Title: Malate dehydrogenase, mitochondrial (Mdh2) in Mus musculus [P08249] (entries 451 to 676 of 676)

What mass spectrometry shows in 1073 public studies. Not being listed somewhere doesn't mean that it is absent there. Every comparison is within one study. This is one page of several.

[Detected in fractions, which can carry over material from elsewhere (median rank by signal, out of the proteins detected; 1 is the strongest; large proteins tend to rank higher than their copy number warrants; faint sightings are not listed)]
- brain, synaptoneurosomes | no. 60 of 4300 (1 study)
- cortical cultures, culture medium (Mus musculus with Human alphaherpesvirus 1) | no. 47 of 2600 (1 study)
- cortical cultures, culture medium | no. 47 of 2500 (1 study)
- cancer-associated fibroblasts, culture medium | no. 56 of 3400 (1 study)
- hippocampus, cytosol | no. 85 of 7800 (1 study)
- retina outer nuclear layer, outer nuclear layer | no. 61 of 3200 (1 study)
- brain endothelial cells, culture medium | no. 50 of 2000 (1 study)
- small intestinal epithelial cells, cytosol | no. 84 of 4900 (1 study)
- lung, nuclear extract | no. 110 of 7400 (1 study)
- brain, nucleus | no. 50 of 1600 (2 studies, 39 to 62)
- skeletal muscle, myofibrillar fraction | no. 42 of 1100 (1 study)
- spleen macrophages, culture medium | no. 22 of 280 (1 study)
- bone marrow neutrophils, neutrophil extracellular traps (Mus musculus with SFTS virus) | no. 87 of 4200 (1 study)
- embryonic stem cells, cytosol | no. 78 of 3300 (1 study)
- 3T3-J2 fibroblasts, culture medium | no. 45 of 1100 (1 study)
- iKras PDAC cells, OOPS organic phase | no. 72 of 2600 (1 study)
- stem cells, chromatin | no. 99 of 4300 (1 study)
- hippocampus, FACS-sorted mossy fiber synaptosomes | no. 78 of 2400 (1 study)
- astrocytes, culture medium | no. 95 of 3400 (1 study)
- pancreatic cancer cells, culture medium | no. 86 of 2800 (1 study)
- embryonic stem cells, nuclear extract | no. 94 of 3200 (2 studies, 68 to 120)
- cortical neurons, membranes | no. 75 of 1900 (1 study)
- 3T3-L1 adipocytes, lipid droplets | no. 10 of 34 (1 study)
- bone marrow c-Kit+ cells, culture medium | no. 57 of 1000 (1 study)
- C2C12 myotubes, culture medium | no. 65 of 1200 (1 study)
- brain, myelin | no. 49 of 640 (5 studies, 42 to 120)
- bone marrow-derived macrophages, culture medium | no. 68 of 1200 (1 study)
- Tm1 cells, culture medium | no. 60 of 940 (1 study)
- Melan-a cells, culture medium | no. 58 of 850 (1 study)
- pancreas, soluble fraction | no. 130 of 4000 (1 study)
- liver, nuclear extract | no. 170 of 6500 (1 study)
- fibroblasts, culture medium | no. 93 of 1900 (2 studies, 48 to 140)
- brain, extracellular vesicles | no. 96 of 1700 (4 studies, 54 to 610)
- brain, amyloid plaques | no. 58 of 610 (1 study)
- hepatocytes, culture medium | no. 87 of 1400 (1 study)
- primary myoblasts, cytoplasm | no. 150 of 3800 (1 study)
- triceps brachii muscle, soluble fraction | no. 66 of 720 (1 study)
- striatum, extracellular vesicles | no. 70 of 790 (1 study)
- cytotoxic T cells, extracellular vesicles | no. 63 of 590 (1 study)
- MH-S cells, extracellular vesicles | no. 170 of 4300 (1 study)
- 9091 pancreatic cancer cells, culture medium | no. 140 of 2700 (1 study)
- skeletal muscle, insoluble fraction | no. 110 of 1800 (1 study)
- lung, soluble fraction | no. 120 of 1900 (1 study)
- 4T1 cells, big extracellular vesicles | no. 68 of 620 (1 study)
- Renca cells, extracellular vesicles | no. 80 of 840 (1 study)
- cytotoxic T cells, culture medium | no. 89 of 1000 (1 study)
- forebrain, integral membranes | no. 120 of 1900 (1 study)
- bone marrow neutrophils, neutrophil extracellular traps | no. 200 of 4600 (1 study)
- embryonic fibroblasts, culture medium | no. 140 of 2300 (2 studies, 78 to 200)
- sciatic nerve, myelin | no. 99 of 1000 (1 study)
- hippocampus, senile plaques | no. 50 of 250 (1 study)
- hepatic stellate cells, cytosol | no. 180 of 3100 (1 study)
- skeletal muscle, integral membranes | no. 100 of 1100 (1 study)
- MIN6 cells, culture medium | no. 110 of 1100 (1 study)
- embryonic fibroblasts, chromatin gradient fraction 5 | no. 78 of 570 (1 study)
- spinal cord, insoluble fraction | no. 200 of 3800 (1 study)
- retina, membranes | no. 170 of 2600 (2 studies, 42 to 300)
- heart, amyloid fibrils | no. 58 of 310 (1 study)
- pancreatic cancer cell lines, culture medium | no. 85 of 650 (1 study)
- liver, extracellular vesicles | no. 130 of 1400 (1 study)
- 8661 pancreatic cancer cells, culture medium | no. 180 of 2600 (1 study)
- triceps brachii muscle, myofibrillar fraction | no. 76 of 460 (1 study)
- hippocampus, plaque penumbra 2 | no. 76 of 440 (1 study)
- dermal fibroblasts, culture medium | no. 130 of 1200 (2 studies, 120 to 140)
- hippocampus, plaque penumbra 1 | no. 74 of 360 (1 study)
- hippocampus, autophagic vesicles | no. 170 of 1800 (1 study)
- reprogrammed hepatocytes, culture medium | no. 170 of 1700 (1 study)
- lung, insoluble fraction | no. 190 of 2000 (1 study)
- induced regulatory T cells, cell surface | no. 210 of 2400 (1 study)
- bone marrow-derived dendritic cells, phagosomes | no. 220 of 2300 (1 study)
- iKras PDAC cells, RNA-bound proteins (OOPS interface) | no. 210 of 2200 (1 study)
- mast cell intracellular traps, secretome | no. 97 of 440 (1 study)
- RAW264.7 cells, culture medium | no. 130 of 680 (1 study)
- T cells, extracellular vesicles | no. 120 of 620 (1 study)
- heart, integral membranes | no. 160 of 1100 (1 study)
- Engelbreth-Holm-Swarm sarcoma, extracellular matrix | no. 200 of 1600 (1 study)
- 4T1 cells, extracellular vesicles | no. 170 of 1100 (1 study)
- heart, decellularized extracellular matrix | no. 270 of 2600 (1 study)
- TKE2 cells, extracellular vesicles | no. 180 of 1200 (1 study)
- mast cells, secretome | no. 98 of 340 (1 study)
- embryonic stem cells, nucleus | no. 350 of 4200 (3 studies, 77 to 780)
- MC3T3-E1 cells, matrix vesicles | no. 220 of 1600 (1 study)
- SCLC cells, extracellular vesicles | no. 270 of 2300 (1 study)
- pancreas, extracellular matrix-enriched fraction | no. 200 of 1200 (1 study)
- liver, post-nuclear supernatant | no. 350 of 3800 (1 study)
- embryonic fibroblasts, chromatin gradient fraction 4 | no. 260 of 1900 (1 study)
- bone marrow-derived macrophages, phagosomes | no. 280 of 2100 (1 study)
- bone marrow, cytoplasm | no. 520 of 7300 (1 study)
- placenta, extracellular vesicles | no. 220 of 1200 (1 study)
- B16-F10 cells, extracellular vesicles | no. 250 of 1500 (1 study)
- blood plasma, extracellular vesicles | no. 240 of 1200 (2 studies, 160 to 330)
- embryonic stem cells, acid-extracted histones | no. 240 of 1200 (1 study)
- RAW264.7 cells, phagosomes | no. 380 of 2800 (1 study)
- liver, nucleus | no. 380 of 2800 (1 study)
- C2C12 cells, nucleus | no. 600 of 5800 (1 study)
- testis, 80S ribosomes | no. 300 of 1400 (1 study)
- urinary bladder, integral membranes | no. 350 of 1800 (1 study)
- M1 myeloid leukemia cells, cell surface | no. 260 of 990 (1 study)
- adipocytes, extracellular vesicles | no. 350 of 1800 (1 study)
- embryonic fibroblasts, chromatin gradient fraction 2 | no. 370 of 1900 (1 study)
- splenic dendritic cells, plasma membrane | no. 320 of 1400 (1 study)
- lung, integral membranes | no. 400 of 2200 (1 study)
- embryonic fibroblasts, chromatin gradient fraction 3 | no. 280 of 990 (1 study)
- kidney, integral membranes | no. 390 of 1700 (1 study)
- E0771 LM2 cells, plasma membrane | no. 550 of 3300 (1 study)
- dermal microvascular endothelial cells, extracellular vesicles | no. 580 of 3300 (1 study)
- T-cell blasts, T-cell immunological synaptosomes | no. 620 of 3300 (1 study)
- lung, extracellular vesicles | no. 680 of 3600 (1 study)
- T-cell blasts, exosomes | no. 640 of 3100 (1 study)
- brain endothelial cells, extracellular vesicles | no. 820 of 4900 (1 study)
- spleen, integral membranes | no. 580 of 2200 (1 study)
- intestine, integral membranes | no. 560 of 1900 (1 study)
- embryonic fibroblasts, cytoplasm | no. 570 of 2000 (1 study)
- J774 macrophages, light membranes | no. 820 of 3100 (1 study)
- tail tendon, soluble fraction | no. 750 of 2600 (1 study)
- liver, extracellular matrix | no. 810 of 2800 (1 study)
- mesothelial cells, cytosol | no. 1100 of 4200 (1 study)

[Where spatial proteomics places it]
- mitochondrion | cortical neurons, primary neurons, liver, E14TG2a cells, RAW264.7 cells

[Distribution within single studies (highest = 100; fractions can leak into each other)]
- heart mitochondria 100, brown adipose tissue mitochondria 59, kidney mitochondria 38, liver mitochondria 22
- right ventricle 100, left ventricle 86, right atrium 51, left atrium 46
- heart 100, cerebellum 55, telencephalon 55, skeletal muscle 54, down to spleen 26
- intestinal villus 100, intestinal smooth muscle 90, intestinal crypt (Paneth cell-enriched) 28
- kidney 100, lung 43, thymus 16, spleen 15
- skeletal muscle 100, muscle-tendon junction 94, tendon 47
- BV-2 cells 100, cultured microglia 72, microglia 45
- brain 100, kidney 99, liver 56
- heart 100, skeletal muscle 61, brain 23, kidney 16, down to small intestine 1
- dorsal spinal cord 100, sciatic nerve 46, dorsal root ganglion 46, paw skin 32
- fractions of 4T1 cells: motile vesicles 100, blebbisomes 35, 2800 g pellet 15, large extracellular vesicles 3, down to small extracellular vesicles 1

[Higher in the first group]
- adipocyte-derived extracellular vesicles from epididymal white adipose tissue of male C57BL/6J mice, isolated by size-exclusion chromatography | obese vs lean mice, SEC-isolated AdEVs | 3.1× (n=4)
- blastocysts from C57BL/6J female x PWK/PhJ male mice, cultured in vitro from 8-cell embryos vs full-grown oocytes of C57BL/6J female mice | blastocyst vs full-grown oocyte | 1.9× (n=2)
- brain of C57BL/6J mice | 4 weeks vs 1 week of age | 2.8× (n=9)
- brown adipose tissue of mice | 12 weeks high-fat diet vs chow diet, in wild type | 1.8× (n=4)
- mouse embryonic fibroblasts and early iPSC colonies during reprogramming with Yamanaka factors | CYLD-deficient vs wild-type, day 3 of reprogramming | 2.2× (n=3)
- mouse embryonic fibroblasts and early iPSC colonies during reprogramming with Yamanaka factors | CYLD-deficient vs wild-type, day 4 of reprogramming | 1.6× (n=3)
- faeces of mice | 2'-fucosyllactose supplementation vs none, both on a high-fat diet | 3.7× (n=9)
- mini-gut organoids grown from mouse Lgr5+ intestinal stem cells in Matrigel | differentiated enterocyte-like state (Wnt inhibition with IWP-2) vs crypt-like state (Wnt stimulation with CHIR99021) | 2.5× (n=3)
- culture medium of mini-gut organoids grown from mouse Lgr5+ intestinal stem cells | differentiated enterocyte-like state (Wnt inhibition with IWP-2) vs crypt-like state (Wnt stimulation with CHIR99021) | 2.9× (n=2)
- mini-gut organoids grown in Matrigel from mouse Lgr5+ intestinal stem cells | differentiated (Wnt inhibition, IWP-2) vs crypt-like (Wnt stimulation, CHIR99021) | 2.5× (n=3)
- kidney of C57BL/6J mice | 4 weeks vs 1 week of age | 2.7× (n=10)
- liver tissue of adult male C57BL/6N mice on a high-fat diet | IMT vs vehicle, both on a high-fat diet | 1.7× (n=3)
- liver of C57BL/6J mice | 4 weeks vs 1 week of age | 1.5× (n=10)
- liver of mice | liver-specific Lonp1 knockout vs wild type | 2.4× (n=3)
- liver of mice | long-acting glucagon analogue vs vehicle, wild type on high-fat diet | 1.5× (n=4)
- cultured primary mouse mast cells | IgE, IL-4 and IL-33 vs untreated | 1.5× (n=4)
- matrix vesicles isolated from extracellular matrix of MC3T3-E1 mouse osteoblast cultures | day 21 vs day 7 of osteogenic differentiation | 2.1× (n=3)
- oocyte-like cells (mini-oocytes) induced in culture from mouse embryonic stem cells vs fully grown oocytes collected from ovaries of mice | 4F mini-oocytes (day 21) vs in vivo fully grown oocytes | 3.1× (n=3)
- oocyte-like cells (mini-oocytes) induced in culture from mouse embryonic stem cells vs fully grown oocytes collected from ovaries of mice | 8F mini-oocytes (day 21) vs in vivo fully grown oocytes | 3× (n=3)
- YFP-high sorted Purkinje neurons of mice | Mfn2 knockout vs control, at 8 weeks | 1.5× (n=3)
- phagosomes isolated from RAW264.7 mouse macrophages | IFN-γ activation vs resting | 1.7× (n=3)
- subcutaneous white adipose tissue of male C57BL/6J mice | cold (5 °C) vs thermoneutral (30 °C), 3 weeks | 3.7× (n=5)
- tail tendon of 18-week-old female C57BL/6J mice, high-salt and SDS extract fraction | oim/oim vs wild type, C57BL/6J background | 2× (n=3)

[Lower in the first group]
- conditioned medium of lethally irradiated mouse 3T3-J2 fibroblast feeder cells | low-quality vs standard-quality feeder layer, medium at 6 h | 2.2× (n=3)
- 3T3-L1 adipocytes differentiated in culture | Lactobacillus reuteri lysate vs untreated, day 8 of differentiation | 2.1× (n=4)
- primary B cells from mouse lymph nodes, activated in culture | LPS + IL-4 stimulation vs naive | 1.6× (n=3)
- B cells purified from lymph nodes of adult C57BL/6 mice | anti-CD40 + IL-4 (40 h) vs naive | 1.9× (n=3)
- B cells purified from lymph nodes of adult C57BL/6 mice | anti-IgM + IL-4 (40 h) vs naive | 1.7× (n=3)
- naive CD4 T cells sorted from lymph nodes of mice | Cct8 knockout vs wild type, resting | 1.7× (n=3)
- in vitro activated cytotoxic T lymphocytes from mouse, maintained in IL-2 | Usp30 knockout vs wild type, IL-2 maintained | 2.3× (n=4)
- in vitro activated cytotoxic T lymphocytes from mouse, maintained in IL-2 | Usp30 knockout vs wild type, both restimulated with anti-CD3 for 4.5 h | 2.2× (n=4)
- in vitro activated cytotoxic T lymphocytes from mouse, maintained in IL-2 | Usp30 knockout vs wild type, both restimulated with anti-CD3 for 4.5 h plus cycloheximide | 2.3× (n=4)
- faeces of mice | high-fat diet vs control diet | 2.7× (n=9)
- medium conditioned for 24 h by gonadal white adipose tissue adipocytes from high-fat-diet-fed mice | medium from Atg7 knockout adipocytes vs medium from wild type adipocytes, both on high-fat diet | 1.8× (n=4)
- immortalized bone-marrow-derived macrophages from mice | Pam3CSK4 priming then transfected lipid IVa vs untreated | 1.7× (n=3)
- kidney of adult mice | unilateral ureteral obstruction vs sham operation | 3.2× (n=5)
- whole lenses of postnatal day 1 C57BL/6J mice vs whole lenses of embryonic day 15.5 C57BL/6J mice | postnatal day 1 vs embryonic day 15.5, wild type | 1.5× (n=3)
- whole lenses of postnatal day 30 C57BL/6J mice vs whole lenses of postnatal day 1 C57BL/6J mice | postnatal day 30 vs postnatal day 1, wild type | 1.7× (n=3)
- cell-surface proteins captured from mouse M1 myeloid leukemia cells | MARCH1 overexpression vs control vector | 1.5× (n=5)
- mouse MH22a hepatoma cells | tirapazamine-resistant subline (kept in 5 µM tirapazamine) vs parental line | 1.7× (n=3)
- SILAC heavy-labelled mouse MIN6 insulinoma cells | lean-mouse adipocyte EVs (ultracentrifugation) vs vehicle | 1.5× (n=4)
- right ventricle of mice | Pkp2 conditional knockout vs control | 1.6× (n=5)

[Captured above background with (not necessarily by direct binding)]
- APEX2 proximity-labelling streptavidin pull-downs from mouse C2C12 myoblasts | Twinkle-K320E-APEX2 vs empty vector | 49× (n=3)
- biotin-labeled proteins enriched from mouse cerebellum after in vivo photo-proximity labeling with GRID2 nanobody Nb381-DBF and labeling reagent 2 | light irradiation (100 mA) vs no light | 2.4× (n=2)
- biotin-labeled proteins enriched from mouse cerebellum after in vivo photo-proximity labeling with GRID2 nanobody Nb381-DBF and labeling reagent 2 | light irradiation (50 mA) vs 0 mA | 2.3× (n=2)
- streptavidin pull-downs of biotinylated proteins from embryoid bodies derived from mouse E14 embryonic stem cells | BioID2-CLUH vs GFP-BioID2 | quantified only in EB BioID2-CLUH (n=3)
- streptavidin pull-downs from mouse embryonic stem cells stably expressing BirA* fusion proteins | BirA*-LSD1 pull-down vs BirA*-NLS, before retinoic acid | 2.6× (n=4)
- streptavidin pull-downs of biotinylated proteins from mouse E14 embryonic stem cells | BioID2-CLUH vs GFP-BioID2 | quantified only in ESC BioID2-CLUH (n=3)
- anti-GFP pull-downs from mouse fibroblasts expressing EGFP-tagged bait | EGFP-Fis1 pull-down vs EGFP-OMP25 pull-down | 5.4× (n=3)
- streptavidin pull-downs of mitochondrial proximity-labeled proteins from dissociated kidney cells of healthy C57BL/6 mice | photocatalyst CAT-S labeling vs no-catalyst control | 4.7× (n=3)
- streptavidin pull-downs from mouse N2a cells stably expressing myc-APEX2-CCNF | APEX2-CCNF biotinylation with biotin-phenol vs without biotin-phenol | 19× (n=3)
- streptavidin pull-downs of TurboID-biotinylated proteins from mouse N2a neuroblastoma cells stably expressing TurboID, labelled with 50 µM biotin for 30 min | BIN1 isoform 1-TurboID vs cytosolic TurboID proximity labeling | 2.5× (n=3)
- antibody-guided proximity-labeling pull-downs from mouse RAW264.7 macrophage cells | SSBP1 antibody vs PABPC1 antibody | 2.9× (n=3)
- streptavidin pull-downs of biotinylated proteins from mouse RAW264.7 macrophage cells expressing TurboID | TurboID-TTP pull-down vs TurboID alone, both after epoxomicin for 4 h | 2.1× (n=3)
- anti-FLAG pull-downs from testis nuclear extracts of adult mice | Flag-EZH2 pull-down vs untagged control | quantified only in EZH2-Flag (n=2)

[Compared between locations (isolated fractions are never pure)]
- Mus musculus 4T1 cells | big EVs vs small EVs | 160× higher (n=3)
- extracellular vesicles from mouse 4T1 breast cancer cells | MoVes vs small EVs | 180× higher (n=3)
- extracellular vesicles from mouse 4T1 breast cancer cells | MoVes vs large EVs | 27× higher (n=3)
- Mus musculus brain | MDVs vs parental mitochondria, PINK1 wild-type | 2.6× higher (n=3)
- Mus musculus brain | MDVs vs parental mitochondria, PINK1 knockout | 3× higher (n=3)
- Mus musculus brain | pericentric heterochromatin vs whole nuclei, brain | 64× lower (n=3)
- Mus musculus | dorsal spinal cord vs dorsal root ganglia | 2.2× higher (n=6)
- Mus musculus mitochondria | heart vs brown adipose tissue | 1.9× higher (n=5)
- Mus musculus mitochondria | heart vs skeletal muscle mitochondria, fed | 1.6× lower (n=5)
- Mus musculus | heart vs skeletal muscle | 1.8× higher (n=4)
- laser-capture microdissected regions of mouse small intestine | crypt region (Paneth cell-enriched) vs villi | 3.6× lower (n=3)
- laser-capture microdissected regions of mouse small intestine | crypt region (Paneth cell-enriched) vs smooth muscle | 3× lower (n=3)
- Mus musculus mitochondria | kidney vs liver | 1.7× higher (n=5)
- Mus musculus nuclear extract | kidney vs liver, ZT4 | 2.1× higher (n=3)
- Mus musculus nuclear extract | kidney vs liver, ZT7 | 4× higher (n=3)
- Mus musculus | abscess vs cortex, 4 days post infection | 2.4× lower (n=3)
- heart tissue of mice | left atrium vs left ventricle | 1.9× lower (n=3)
- Mus musculus | Lgr5-high cells vs Lgr5-low cells | 2.3× lower (n=12)
- Mus musculus mitochondria | liver vs heart | 4.8× lower (n=5)
- Mus musculus | liver vs kidney | 1.3× lower (n=4)
- Mus musculus | liver vs brain | 1.4× lower (n=2)
- Mus musculus liver | pericentric heterochromatin vs whole nuclei, liver | 42× lower (n=3)
- Mus musculus | liver vs brain | 1.8× lower (n=2)
- Mus musculus | lung vs kidney | 2.8× lower (n=3)
- Mus musculus nuclear extract | lung vs liver, ZT7 | 3.7× higher (n=3)
- Mus musculus nuclear extract | lung vs liver, ZT10 | 1.8× lower (n=3)
- Mus musculus | mesangial cells vs endothelial cells | 1.6× higher (n=5)
- Mus musculus | pDC vs cDC2 | 1.8× lower (n=4)
- Mus musculus | outer nuclear layer vs photoreceptor segments, in control mice | 5.1× lower (n=6)
- heart tissue of mice | right atrium vs right ventricle | 2× lower (n=3)
- myosin-heavy-chain-immunolabeled, laser-microdissected skeletal muscle fibers from soleus and tibialis anterior of wild-type mice | type IIb vs type I fibers | 1.5× higher (n=15)
- Mus musculus | epithelial cell-enriched fraction vs whole jejunum tissue | 2.1× higher (n=9)
- Mus musculus T-cell blasts | TIS vs parental cell lysate | 6.2× lower (n=3)
- Mus musculus T-cell blasts | exosomes vs parental cell lysate | 4.1× lower (n=3)
- Mus musculus T-cell blasts | TIS vs parental cell lysate | 2.7× lower (n=3)
- Mus musculus T-cell blasts | exosomes vs parental cell lysate | 2.9× lower (n=3)
- soleus muscle of mice, dissected into parts | tendon vs central muscle | 2.1× lower (n=4)
- soleus muscle of mice, dissected into parts | tendon vs muscle-tendon junction | 2.1× lower (n=4)

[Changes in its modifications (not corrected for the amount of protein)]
- S246 phosphorylation (P08249): liver of mice | long-acting glucagon analogue vs vehicle, chow diet | 4.1× higher (n=4)
- S51 phosphorylation (P08249): mouse 3T3-L1 adipocytes differentiated in culture | dexamethasone vs untreated, both insulin-stimulated | 2× higher (n=4)
- S51 phosphorylation (P08249): mouse 3T3-L1 adipocytes differentiated in culture | TNF vs untreated, both insulin-stimulated | 1.5× lower (n=4)
- S51 phosphorylation (P08249): mouse 3T3-L1 adipocytes differentiated in culture | dexamethasone vs untreated, both unstimulated | 1.7× higher (n=4)